## RAB1C (Putative Ras-related protein Rab-1C), Homo sapiens [Q92928]

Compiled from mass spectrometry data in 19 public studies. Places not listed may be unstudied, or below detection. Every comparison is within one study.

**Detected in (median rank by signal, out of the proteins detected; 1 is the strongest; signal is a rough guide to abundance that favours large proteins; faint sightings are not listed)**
* BE(2)-C cells: no. 280 of 7400 (1 study)
* semen: no. 350 of 1800 (1 study)
* hair shaft: no. 260 of 440 (1 study)
* thyroid: no. 620 of 1900 (1 study)
* MO3.13 cells: no. 770 of 1700 (1 study)
* saliva: no. 580 of 900 (1 study)
* spleen: no. 1200 of 3200 (1 study)
* OCI cells: no. 1300 of 2900 (1 study)
* SiHa cells: no. 1000 of 1400 (1 study)
* HepG2 cells: no. 4300 of 7300 (2 studies, 2500 to 6100)
* placenta barrier model: no. 4800 of 7000 (1 study)

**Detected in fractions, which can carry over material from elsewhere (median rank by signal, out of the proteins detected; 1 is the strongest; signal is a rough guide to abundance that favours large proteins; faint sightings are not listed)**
* MRC-5 cells, membranes: no. 78 of 870 (1 study)
* H69AR cells, membranes: no. 140 of 830 (1 study)
* MDA-MB-231 cells, extracellular vesicles: no. 340 of 1600 (2 studies, 340 to 350)
* HEK293 cells, soluble fraction: no. 600 of 4300 (1 study)
* Jurkat cells, extracellular vesicles: no. 460 of 1600 (1 study)

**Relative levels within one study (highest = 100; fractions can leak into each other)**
* upper aerodigestive tract cancer cell lines 100, thyroid cancer cells 72, prostate cancer cell lines 63, central nervous system cancer cell lines 63, down to haematopoietic and lymphoid cancer cell lines 33

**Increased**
* human induced pluripotent stem cells differentiated into keratinocytes in culture; day 17 of differentiation vs day 0: 2.3× (n=5)